## rcn3 (Reticulocalbin 3, EF-hand calcium-binding domain), Danio rerio

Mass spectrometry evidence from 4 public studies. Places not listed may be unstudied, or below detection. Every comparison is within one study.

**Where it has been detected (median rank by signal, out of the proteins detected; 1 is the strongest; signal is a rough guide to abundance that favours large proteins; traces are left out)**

larval trunk [no. 610 of 5700 (1 study)]
endothelial cells [no. 710 of 2000 (1 study)]
larva [no. 2000 of 6000 (1 study)]

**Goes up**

day 14 (stationary phase) vs day 8 (exponential phase) [zebrafish PAC2 embryonic cell line cultured cells]: 3× (n=4)
day 28 (late stationary phase) vs day 4 (early exponential phase) [zebrafish PAC2 embryonic cell line cultured cells]: 4.5× (n=3)
day 18 (early stationary phase) vs day 7 (mid-exponential phase) [zebrafish PAC2 embryonic cell line cultured cells]: 3.3× (n=3)